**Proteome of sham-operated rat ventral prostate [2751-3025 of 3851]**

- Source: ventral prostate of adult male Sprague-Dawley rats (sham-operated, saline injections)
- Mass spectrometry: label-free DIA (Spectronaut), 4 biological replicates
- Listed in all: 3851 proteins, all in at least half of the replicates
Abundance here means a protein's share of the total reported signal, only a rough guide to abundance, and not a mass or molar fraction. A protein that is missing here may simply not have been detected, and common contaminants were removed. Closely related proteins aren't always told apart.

LIM domain kinase 2 (Limk2): 4 ppm; IST1 homolog (Ist1): 4 ppm; BolA-like protein 2 (Bola2): 4 ppm; Ribonucleoprotein PTB-binding 1 (Raver1): 4 ppm; Arginase-2, mitochondrial (Arg2): 4 ppm; Engulfment and cell motility 1 (Elmo1): 4 ppm; Rho guanine nucleotide exchange factor 7 (Arhgef7): 4 ppm; Glypican-1 (Gpc1): 4 ppm; Ectonucleoside triphosphate diphosphohydrolase 6 (Entpd6): 4 ppm; WD repeat-containing protein 18 (Wdr18): 4 ppm; tRNA-dihydrouridine(47) synthase [NAD(P)(+)]-like (Dus3l): 4 ppm; Serine/threonine-protein kinase N2 (Pkn2): 4 ppm; Nuclear pore complex protein Nup54 (Nup54): 4 ppm; AT-rich interaction domain 1A (Arid1a): 4 ppm; Dynein, axonemal, assembly factor 5 (Dnaaf5): 4 ppm; Ubiquitin carboxyl-terminal hydrolase 8 (Usp8): 4 ppm; Laminin subunit alpha 3 (Lama3): 4 ppm; A0A0G2K1M7: 4 ppm; Cleavage and polyadenylation specificity factor subunit 7 (Cpsf7): 3.9 ppm; RUN and FYVE domain-containing protein 1 (Rufy1): 3.9 ppm; Calcium/calmodulin-dependent protein kinase type 1 (Camk1): 3.9 ppm; Immunoglobulin heavy constant epsilon (Ighm): 3.9 ppm; Lipolysis-stimulated lipoprotein receptor (Lsr): 3.9 ppm; SCY1 like pseudokinase 3 (Scyl3): 3.9 ppm; PCI domain-containing protein 2 (Pcid2): 3.9 ppm; Smoothelin (Smtn): 3.9 ppm; DENN domain containing 4C (Dennd4c): 3.9 ppm; Calcium binding protein 39-like (Cab39l): 3.9 ppm; Chromodomain helicase DNA binding protein 3 (Chd3): 3.9 ppm.
Midasin (Mdn1): 3.9 ppm; ATP-dependent RNA helicase DDX42 (Ddx42): 3.9 ppm; NudC domain-containing protein 3 (Nudcd3): 3.9 ppm; Galactocerebrosidase (Galc): 3.9 ppm; Large ribosomal subunit protein uL11m (Mrpl11): 3.9 ppm; Fascin (Fscn1): 3.9 ppm; B2RZ68: 3.8 ppm; Thrombospondin-1 (Thbs1): 3.8 ppm; GPI ethanolamine phosphate transferase 1 (Pign): 3.8 ppm; Polypeptide N-acetylgalactosaminyltransferase (Galnt3): 3.8 ppm; Carnosine N-methyltransferase (Carnmt1): 3.8 ppm; P2X purinoceptor 1 (P2rx1): 3.8 ppm; A3KNA0: 3.8 ppm; Ras-related protein Rab-31 (Rab31): 3.8 ppm; Ragulator complex protein LAMTOR3 (Lamtor3): 3.8 ppm; AFG3 (ATPase family gene 3)-like 1 (Afg3l1): 3.8 ppm; Store-operated calcium entry-associated regulatory factor (Saraf): 3.8 ppm; Proteasome maturation protein (Pomp): 3.8 ppm; M0R6L8: 3.8 ppm; HECT-type E3 ubiquitin transferase (Ube3a): 3.8 ppm; A0A0G2K736: 3.8 ppm; PDZ domain-containing protein GIPC2 (Gipc2): 3.8 ppm; Guanine nucleotide-binding protein-like 1 (Gnl1): 3.8 ppm; RING-type E3 ubiquitin transferase (Trim3): 3.8 ppm; Beta-1,4-galactosyltransferase 6 (B4galt6): 3.8 ppm; G protein-coupled receptor 180 (Gpr180): 3.8 ppm; A0A096MJR6: 3.8 ppm; Furin (Furin): 3.8 ppm; Membrane-associated guanylate kinase, WW and PDZ domain-containing protein 3 (Magi3): 3.7 ppm.
N-fatty-acyl-amino acid synthase/hydrolase PM20D1 (Pm20d1): 3.7 ppm; Platelet endothelial cell adhesion molecule (Pecam1): 3.7 ppm; Q5M849: 3.7 ppm; Peptidylprolyl isomerase domain and WD repeat-containing protein 1 (Ppwd1): 3.7 ppm; AH receptor-interacting protein (Aip): 3.7 ppm; Ribosomal L1 domain-containing protein 1 (Rsl1d1): 3.7 ppm; Lys-63-specific deubiquitinase BRCC36 (Brcc3): 3.7 ppm; Transgelin-3 (Tagln3): 3.7 ppm; U3 small nucleolar RNA-interacting protein 2 (Rrp9): 3.7 ppm; Serine and arginine repetitive matrix 1 (Srrm1): 3.7 ppm; Glutaminyl-peptide cyclotransferase (Qpct): 3.7 ppm; Q642A9: 3.7 ppm; FAD synthase (Flad1): 3.7 ppm; RalA-binding protein 1 (Ralbp1): 3.7 ppm; DDB1 and CUL4 associated factor 1 (Dcaf1): 3.7 ppm; RNA polymerase-associated protein CTR9 homolog (Ctr9): 3.7 ppm; Threonylcarbamoyl-AMP synthase (Yrdc): 3.7 ppm; B2GV97: 3.6 ppm; Patatin-like phospholipase domain containing 6 (Pnpla6): 3.6 ppm; Peptidyl-prolyl cis-trans isomerase (Pin4): 3.6 ppm; Mitochondrial dicarboxylate carrier (Slc25a10): 3.6 ppm; Rnaset2 protein (Rnaset2): 3.6 ppm; Epsin-3 (Epn3): 3.6 ppm; 5'-3' exoribonuclease 1 (Xrn1): 3.6 ppm; TBC1 domain family member 13 (Tbc1d13): 3.6 ppm; Glycolipid transfer protein (GLTP): 3.6 ppm; Receptor protein-tyrosine kinase (Egfr): 3.6 ppm; Arpin (Arpin): 3.6 ppm; N-alpha-acetyltransferase 35, NatC auxiliary subunit (Naa35): 3.6 ppm.
Ildr1 protein (Ildr1): 3.6 ppm; Mevalonate kinase (Mvk): 3.6 ppm; Enhancer trap locus 4 (Etl4): 3.6 ppm; phosphatidylinositol-3,5-bisphosphate 3-phosphatase (Mtmr1): 3.6 ppm; Phosphatidylinositol 3,4,5-trisphosphate 5-phosphatase 2 (Inppl1): 3.6 ppm; Apolipoprotein A-IV (Apoa4): 3.6 ppm; ARF GTPase-activating protein GIT1 (Git1): 3.6 ppm; Nuclease EXOG, mitochondrial (Exog): 3.6 ppm; NEDD8-activating enzyme E1 regulatory subunit (Nae1): 3.5 ppm; Centrosomal protein of 83 kDa (Cep83): 3.5 ppm; Ubiquitin carboxyl-terminal hydrolase MINDY-1 (Mindy1): 3.5 ppm; Large ribosomal subunit protein uL4m (Mrpl4): 3.5 ppm; RNA polymerase II-associated protein 3 (Rpap3): 3.5 ppm; 5'-nucleotidase domain containing 3 (Nt5dc3): 3.5 ppm; Germinal-center associated nuclear protein (Mcm3ap): 3.5 ppm; Family with sequence similarity 8, member A1 (Fam8a1): 3.5 ppm; Acyl-CoA-binding domain-containing protein 5 (Acbd5): 3.5 ppm; Coiled-coil domain containing 186 (Ccdc186): 3.5 ppm; Arachidonate--CoA ligase (Slc27a4): 3.5 ppm; Ras-related protein Rab-43 (Rab43): 3.5 ppm; Protein phosphatase Slingshot homolog 3 (Ssh3): 3.5 ppm; non-specific serine/threonine protein kinase (Mapkapk2): 3.5 ppm; Small ribosomal subunit protein mS23 (Mrps23): 3.5 ppm; Oxysterol-binding protein (Osbpl10): 3.5 ppm; Transport and golgi organization 2 homolog (Tango2): 3.5 ppm; Delta(24)-sterol reductase (Dhcr24): 3.5 ppm; Ras-related protein Rab-4B (Rab4b): 3.5 ppm; Serpin B12 (Serpinb8): 3.5 ppm; Protein GPR107 (Gpr107): 3.5 ppm.
E3 ubiquitin-protein ligase CHIP (Stub1): 3.4 ppm; DNA polymerase delta interacting protein 3 (Poldip3): 3.4 ppm; ubiquitinyl hydrolase 1 (Usp24): 3.4 ppm; Protein phosphatase 6, regulatory subunit 3 (Ppp6r3): 3.4 ppm; Tight junction protein 3 (Tjp3): 3.4 ppm; Acyl carrier protein (Ndufab1): 3.4 ppm; Ras-related protein Rab-34 (Rab34): 3.4 ppm; 60S ribosomal export protein NMD3 (Nmd3): 3.4 ppm; Inositol polyphosphate 5-phosphatase OCRL (Ocrl): 3.4 ppm; Focal adhesion kinase 1 (Ptk2): 3.4 ppm; Thioredoxin reductase-like selenoprotein T (Selenot): 3.4 ppm; NADPH:adrenodoxin oxidoreductase, mitochondrial (Fdxr): 3.4 ppm; Serine-protein kinase ATM (Atm): 3.4 ppm; Signal transducing adaptor molecule (Stam): 3.4 ppm; Ferritin heavy chain (Fth1): 3.4 ppm; Tyrosine--tRNA ligase, mitochondrial (Yars2): 3.4 ppm; Dystroglycan 1 (Dag1): 3.4 ppm; Poly(A) polymerase (Papola): 3.4 ppm; Rho GTPase-activating protein 12 (Arhgap12): 3.4 ppm; S-adenosylmethionine decarboxylase proenzyme (Amd1): 3.4 ppm; Alpha-1,3-mannosyl-glycoprotein 4-beta-N-acetylglucosaminyltransferase A (Mgat4a): 3.4 ppm; Caspase recruitment domain-containing protein 19 (Card19): 3.4 ppm; Tmem189 protein (Peds1): 3.4 ppm; Dysferlin (Dysf): 3.3 ppm; DnaJ homolog subfamily B member 9 (Dnajb9): 3.3 ppm; Adipocyte enhancer-binding protein 1 (Aebp1): 3.3 ppm; Endonuclease/exonuclease/phosphatase family domain-containing protein 1 (Eepd1): 3.3 ppm; Leucine-rich repeat-containing protein 1 (Lrrc1): 3.3 ppm; Peroxisomal ATPase PEX1 (Pex1): 3.3 ppm.
Syndecan-4 (Sdc4): 3.3 ppm; Prostatic acid phosphatase (Acp3): 3.3 ppm; Engulfment and cell motility protein 3 (Elmo3): 3.3 ppm; Nuclear autoantigenic sperm protein (Nasp): 3.3 ppm; Maspardin (Spg21): 3.3 ppm; Guanosine-3',5'-bis(diphosphate) 3'-pyrophosphohydrolase MESH1 (Hddc3): 3.3 ppm; Heat shock 70 kDa protein 4L (Hspa4l): 3.3 ppm; E3 ubiquitin-protein ligase RING1 (Ring1): 3.3 ppm; Plakophilin-3 (Pkp3): 3.3 ppm; Chondroitin sulfate proteoglycan 4 (Cspg4): 3.3 ppm; 1-phosphatidylinositol 4,5-bisphosphate phosphodiesterase beta-1 (Plcb1): 3.3 ppm; Integrator complex subunit 1 (Ints1): 3.3 ppm; Ankyrin repeat domain 13a (Ankrd13a): 3.2 ppm; Ribonucleoside-diphosphate reductase (Rrm1): 3.2 ppm; G protein-coupled receptor 155 (Gpr155): 3.2 ppm; SERPINE1 mRNA-binding protein 1 (Serbp1): 3.2 ppm; C2CD2-like (C2cd2l): 3.2 ppm; Malic enzyme (Me2): 3.2 ppm; Dihydrofolate reductase (Dhfr): 3.2 ppm; Capping protein regulator and myosin 1 linker 1 (Carmil1): 3.2 ppm; Maleylacetoacetate isomerase (Gstz1): 3.2 ppm; non-specific serine/threonine protein kinase (Stk38l): 3.2 ppm; Replication protein A subunit (Rpa1): 3.2 ppm; Pre-rRNA-processing protein TSR1 homolog (Tsr1): 3.2 ppm; Phosphomevalonate kinase (Pmvk): 3.2 ppm; JmjC domain-containing protein 8 (Jmjd8): 3.2 ppm; Rab11 family-interacting protein 5 (Rab11fip5): 3.2 ppm; Phosphatase and actin regulator 4 (Phactr4): 3.2 ppm; Porphobilinogen deaminase (Hmbs): 3.2 ppm.
Peroxisomal membrane protein PEX16 (Pex16): 3.1 ppm; USP6 N-terminal-like protein (Usp6nl): 3.1 ppm; TOM1-like protein 1 (Tom1l1): 3.1 ppm; Autophagy related 2B (Atg2b): 3.1 ppm; Helicase-like transcription factor (Hltf): 3.1 ppm; LRAT domain containing 2 (Lratd2): 3.1 ppm; Sialoadhesin (Siglec1): 3.1 ppm; Regulator of MON1-CCZ1 complex (Rmc1): 3.1 ppm; Multifunctional procollagen lysine hydroxylase and glycosyltransferase LH3 (Plod3): 3.1 ppm; calcium/calmodulin-dependent protein kinase (Camk1d): 3.1 ppm; Cysteine sulfinic acid decarboxylase (Csad): 3.1 ppm; Phosphatidylinositol 4,5-bisphosphate 3-kinase catalytic subunit alpha isoform (Pik3ca): 3.1 ppm; Myosin Vb (Myo5b): 3.1 ppm; Polycomb protein EED (Eed): 3.1 ppm; Cadherin-13 (Cdh13): 3.1 ppm; Tyrosine-protein kinase (Jak1): 3.1 ppm; Zinc finger and BTB domain containing 20 (Zbtb20): 3.1 ppm; FGFR1 oncogene partner 2 homolog (Fgfr1op2): 3.1 ppm; Erythrocyte membrane protein band 4.1-like 3 (Epb41l3): 3.1 ppm; B5DF57: 3.1 ppm; Coiled-coil domain-containing protein 141 (Ccdc141): 3.1 ppm; Pre-mRNA-splicing factor 38B (Prpf38b): 3.1 ppm; Disco-interacting protein 2 homolog A (Dip2a): 3.1 ppm; RAS and EF hand domain containing (Rasef): 3.1 ppm; FRY like transcription coactivator (Fryl): 3 ppm; Pleckstrin homology domain containing A7 (Plekha7): 3 ppm; Probable phospholipid-transporting ATPase IIB (Atp9b): 3 ppm; Leucine rich repeat containing 40 (Lrrc40): 3 ppm; Vanin 3 (Vnn3): 3 ppm.
E3 ubiquitin-protein ligase RNFT1 (Rnft1): 3 ppm; Telomerase protein component 1 (Tep1): 3 ppm; DNA replication licensing factor MCM7 (Mcm7): 3 ppm; Nuclear pore complex protein Nup153 (Nup153): 3 ppm; von Willebrand factor (Vwf): 3 ppm; Nuclear factor 1 (Nfix): 3 ppm; E3 ubiquitin-protein ligase TRIM13 (Trim13): 3 ppm; Signal transducer and activator of transcription (Stat6): 3 ppm; 5'-AMP-activated protein kinase catalytic subunit alpha-2 (Prkaa2): 3 ppm; Carboxypeptidase N subunit 2 (Cpn2): 3 ppm; Integrator complex subunit 14 (Ints14): 3 ppm; B2GUZ6: 3 ppm; MHC class II antigen (BA1): 3 ppm; mannosyl-glycoprotein endo-beta-N-acetylglucosaminidase (Engase): 3 ppm; Capping protein inhibiting regulator of actin dynamics (Cracd): 3 ppm; Complement C1q subcomponent subunit C (C1qc): 3 ppm; Splicing regulator ARVCF (Arvcf): 3 ppm; E3 ubiquitin-protein ligase (Ubr3): 3 ppm; Rab11 family-interacting protein 1 (Rab11fip1): 3 ppm; Sulfiredoxin-1 (Srxn1): 3 ppm; ATP-dependent DNA/RNA helicase DHX36 (Dhx36): 3 ppm; Serine/threonine-protein phosphatase 4 catalytic subunit (Ppp4c): 3 ppm; Zinc finger protein 638 (Zfp638): 3 ppm; D3ZFF8: 3 ppm; Mitofusin-2 (Mfn2): 3 ppm; CDC16 cell division cycle 16 homolog (S. cerevisiae) (Cdc16): 3 ppm; Pumilio homolog 1 (Pum1): 3 ppm; Protein cordon-bleu (Cobl): 3 ppm; Lactadherin (Mfge8): 3 ppm.
Malonyl-CoA-acyl carrier protein transacylase (Mcat): 2.9 ppm; Endophilin-A1 (Sh3gl2): 2.9 ppm; M0R8B5: 2.9 ppm; Regulation of nuclear pre-mRNA domain-containing protein 1A (Rprd1a): 2.9 ppm; Vacuolar protein sorting-associated protein 33A (Vps33a): 2.9 ppm; MTOR-associated protein MEAK7 (Meak7): 2.9 ppm; High affinity cationic amino acid transporter 1 (Slc7a1): 2.9 ppm; UDP-glucuronic acid decarboxylase 1 (Uxs1): 2.9 ppm; Interferon-gamma-inducible GTPase Ifgga3 protein (Ifgga2l1): 2.9 ppm; Receptor-interacting serine/threonine-protein kinase 2 (Ripk2): 2.9 ppm; Protein-tyrosine kinase 2-beta (Ptk2b): 2.9 ppm; ITPR interacting domain containing 2 (Itprid2): 2.9 ppm; Nuclear pore membrane glycoprotein 210 (Nup210): 2.9 ppm; DDHD domain containing 2 (Ddhd2): 2.9 ppm; Histone deacetylase 2 (Hdac2): 2.9 ppm; D3ZBC7: 2.9 ppm; Ras association (RalGDS/AF-6) and pleckstrin homology domains 1 (Raph1): 2.9 ppm; TBC1 domain family, member 10a (Tbc1d10a): 2.9 ppm; GDH/6PGL endoplasmic bifunctional protein (H6pd): 2.9 ppm; Splicing factor 45 (Rbm17): 2.9 ppm; Large ribosomal subunit protein mL53 (Mrpl53): 2.8 ppm; Ubiquitin-associated domain-containing protein 2 (Ubac2): 2.8 ppm; Galectin (Lgalsl): 2.8 ppm; Dystrobrevin beta (Dtnb): 2.8 ppm; TBC1 domain family member 23 (Tbc1d23): 2.8 ppm; A0A0G2JZV7: 2.8 ppm; Exopolyphosphatase PRUNE1 (Prune1): 2.8 ppm; Striatin (Strn): 2.8 ppm; C-type lectin domain containing 16A (Clec16a): 2.8 ppm.
Lambda-crystallin homolog (Cryl1): 2.8 ppm; Protein-L-isoaspartate (D-aspartate) O-methyltransferase domain containing 2 (Pcmtd2): 2.8 ppm; Complement C2 (C2): 2.8 ppm; A0A0G2JTG4: 2.8 ppm; MAGUK p55 subfamily member 7 (Mpp7): 2.8 ppm; Methyltransferase like 27 (Mettl27): 2.8 ppm; Acyl-coenzyme A thioesterase 11 (Acot11): 2.8 ppm; Flavin-containing monooxygenase 5 (Fmo5): 2.8 ppm; Serine/threonine-protein phosphatase (Ppp1cc): 2.8 ppm; Cilia and flagella associated protein 20 (Cfap20): 2.8 ppm; Chaperone Ric-8A (Ric8a): 2.8 ppm; Ectopic P-granules 5 autophagy tethering factor (Epg5): 2.8 ppm; CWF19-like protein 1 (Cwf19l1): 2.7 ppm; Methionine aminopeptidase 2 (Metap2): 2.7 ppm.